Arabidopsis thaliana RBG4, Glycine-rich RNA-binding protein 4, mitochondrial

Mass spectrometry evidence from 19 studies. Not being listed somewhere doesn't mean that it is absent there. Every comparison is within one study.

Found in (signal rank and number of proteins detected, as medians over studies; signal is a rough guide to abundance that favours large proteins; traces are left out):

- mature pollen | no. 460 of 3700 (1 study)
- cultured cells | no. 870 of 4700 (2 studies, 820 to 920)
- embryo | no. 800 of 1900 (1 study)
- whole plant | no. 1700 of 7700 (2 studies, 890 to 2400)
- root | no. 1900 of 6100 (2 studies, 920 to 2900)
- seedling | no. 2100 of 6000 (6 studies, 1200 to 3900)
- cell suspension culture | no. 2600 of 4800 (1 study)

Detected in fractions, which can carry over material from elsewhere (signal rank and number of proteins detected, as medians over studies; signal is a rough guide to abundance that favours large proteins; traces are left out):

- cell suspension culture, soluble fraction | no. 1100 of 6000 (1 study)

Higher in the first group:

- combined high light and chilling stress (72 h) vs control conditions, in Col-0 — rosette leaves of Arabidopsis thaliana Col-0 plants — quantified only in Col-0 stress (n=3)
- combined high light and chilling stress (72 h) vs control conditions, in pgm1 mutant — rosette leaves of Arabidopsis thaliana pgm1 mutant plants — 3.6x (n=3)
- ciaf1-1 mutant vs wild type Col-0 — leaves of mature rosette of Arabidopsis thaliana — 1.4x (n=2)
- imbibed (48 h) vs after-ripened seeds, monosomal fraction — seeds of Arabidopsis thaliana accession Col-0 — 11x (n=3)
- imbibed (48 h) vs after-ripened seeds, monosomal fraction — seeds of Arabidopsis thaliana accession Cvi-0 — 8.8x (n=3)
- lon1-1 mutant vs wild type Col-0 — 8-day-old dark-grown seedlings of Arabidopsis thaliana — 2.3x (n=3)
- nitrogen starvation vs control with nitrogen — Arabidopsis thaliana Col-0 plants — 1.5x (n=4)

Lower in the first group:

- 24 h white light vs 0 h (etiolated) — whole seedlings of Arabidopsis thaliana Col-0 grown 3 days in the dark — 1.7x (n=3)
- light-grown vs dark-grown — Arabidopsis thaliana cell suspension cultures — 3x (n=4)
- carbon starvation vs control with carbon — Arabidopsis thaliana Col-0 plants — 4.4x (n=4)
- carbon starvation vs control with carbon, in atg5 knockout — Arabidopsis thaliana plants — 9.7x (n=4)
- carbon starvation vs control with carbon, in atg7 knockout — Arabidopsis thaliana plants — 11x (n=4)
- carbon starvation vs control with carbon, in atg8 nine-gene mutant — Arabidopsis thaliana plants — 7.4x (n=4)